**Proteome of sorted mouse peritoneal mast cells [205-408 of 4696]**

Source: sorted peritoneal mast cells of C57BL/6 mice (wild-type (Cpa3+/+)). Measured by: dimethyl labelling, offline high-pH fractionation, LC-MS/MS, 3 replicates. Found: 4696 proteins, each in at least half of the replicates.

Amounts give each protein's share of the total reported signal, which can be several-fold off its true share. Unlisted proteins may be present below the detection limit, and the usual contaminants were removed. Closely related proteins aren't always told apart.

- Rpl5	0.052%
- Hnrnpm	0.052%
- Eif4a1	0.052%
- H1-2	0.052%
- Acadl	0.052%
- Rps9	0.051%
- Sypl1	0.051%
- Prkaca	0.051%
- Cdc42	0.051%
- Cndp2	0.051%
- Gnb1	0.05%
- Rab7a	0.049%
- Itgb2	0.049%
- Pebp1	0.049%
- Gpi	0.049%
- Hnrnpl	0.049%
- Lxn	0.049%
- Rpn1	0.048%
- Vdac2	0.048%
- Rpl28	0.048%
- Rpl7	0.048%
- Rpl12	0.048%
- Hnrnpd	0.048%
- Trpc4ap	0.047%
- Rrbp1	0.047%
- Alb	0.047%
- Rab1a	0.047%
- Prdx3	0.046%
- Arpc2	0.046%
- Rap1b	0.046%
- Sdha	0.046%
- Psmb4	0.046%
- Gns	0.046%
- Got2	0.045%
- Vps35	0.045%
- Rpl6	0.045%
- Samhd1	0.045%
- Rplp0	0.044%
- Actr3	0.044%
- Prdx6	0.044%
- Stxbp2	0.044%
- Septin7	0.044%
- Ezr	0.044%
- Ptprc	0.044%
- Pabpc1	0.044%
- Arf2	0.043%
- Hexa	0.043%
- St13	0.043%
- Npc2	0.043%
- Rps8	0.043%
- Tpm3	0.042%
- Acat1	0.042%
- Gsn	0.042%
- Txn	0.042%
- Cct6a	0.042%
- Lta4h	0.042%
- Iqgap2	0.042%
- Eif5a/Eif5a2	0.042%
- Ppp2r1a	0.042%
- Mapk1	0.042%
- Hnrnpa3	0.042%
- Plgrkt	0.042%
- Cct7	0.042%
- Hnrnpc	0.041%
- Set	0.041%
- Hadha	0.041%
- Plek	0.041%
- Cs	0.041%
- Rpl18	0.041%
- Aldh9a1	0.041%
- Fus	0.041%
- Pdcd6ip	0.04%
- Cat	0.04%
- Naga	0.04%
- Dhx9	0.04%
- Hnrnpul2	0.04%
- Qdpr	0.04%
- Serpina3n	0.04%
- Ywhag	0.04%
- Capn1	0.04%
- Prkcsh	0.039%
- Fcer1g	0.039%
- Ran	0.039%
- Tcp1	0.039%
- Ddx17	0.039%
- Rpl4	0.038%
- Hspe1	0.038%
- Itgam	0.038%
- Glod4	0.038%
- Rpl13	0.037%
- Ganab	0.037%
- Npm1	0.037%
- Anxa4	0.037%
- Rps16	0.037%
- Hsd17b11	0.037%
- H2-D1/H2-L	0.037%
- Ak2	0.036%
- Uqcrc2	0.036%
- Psma7	0.036%
- Anxa7	0.036%
- Rpl8	0.036%
- Glb1	0.036%
- Gusb	0.036%
- Tpr	0.036%
- Rpl10a	0.036%
- Lbr	0.036%
- Cct3	0.036%
- Ap2b1	0.036%
- Snx2	0.035%
- Gm2a	0.035%
- Dld	0.035%
- Nono	0.035%
- Uso1	0.035%
- Rps14	0.035%
- Eef1g	0.035%
- Prdx2	0.034%
- Rps19	0.034%
- Anxa2	0.034%
- Blvra	0.034%
- Man2b1	0.034%
- Arhgap25	0.034%
- Nherf1	0.034%
- Sumo2	0.034%
- Uggt1	0.034%
- Kit	0.034%
- H1-5	0.034%
- Impa1	0.033%
- Prdx5	0.033%
- Psme2	0.033%
- Gpx4	0.033%
- Anxa3	0.033%
- Psma4	0.033%
- Hmgb1	0.032%
- Rpl3	0.032%
- Slc25a3	0.032%
- Lrp1	0.032%
- Macf1	0.032%
- Hint1	0.032%
- Atp5c1	0.032%
- Cct5	0.032%
- Etfb	0.032%
- Atic	0.032%
- Sub1	0.032%
- Pdia6	0.032%
- Sgpl1	0.032%
- Copa	0.031%
- Serpinb2	0.031%
- Srsf1	0.031%
- Uap1l1	0.03%
- Ctsd	0.03%
- Psma6	0.03%
- Vps29	0.03%
- Raly	0.03%
- Dpp7	0.03%
- Vdac1	0.03%
- Psma5	0.03%
- H1-0	0.03%
- Gbp2	0.03%
- Etfa	0.03%
- Stip1	0.03%
- Atp5pf	0.03%
- Rps12	0.03%
- Selenbp1/Selenbp2	0.029%
- Ganc	0.029%
- Dek	0.029%
- Reep5	0.029%
- Arhgap1	0.029%
- Fh	0.029%
- Elavl1	0.029%
- Phb2	0.029%
- Papss2	0.028%
- Ighm	0.028%
- Atp5pb	0.028%
- Rpl13a	0.028%
- Spta1	0.028%
- Pgm2	0.028%
- Fubp1	0.028%
- Srsf2	0.028%
- Strn4	0.028%
- Prdx4	0.028%
- Cct4	0.028%
- Capza2	0.028%
- Rps5	0.028%
- Sdhb	0.027%
- Rps4x	0.027%
- Matr3	0.027%
- Mvp	0.027%
- Ddx39b	0.027%
- Rhog	0.027%
- Esd	0.027%
- Grb2	0.027%
- Actr2	0.027%
- Tufm	0.027%
- Naglu	0.027%
- Rack1	0.027%
- Swap70	0.026%
- Parp1	0.026%
- Pgd	0.026%
- Irgm1	0.026%
- Cyb5r3	0.026%
- Ddx5	0.026%
- Ssb	0.026%
- Myof	0.026%
- Gatd3	0.026%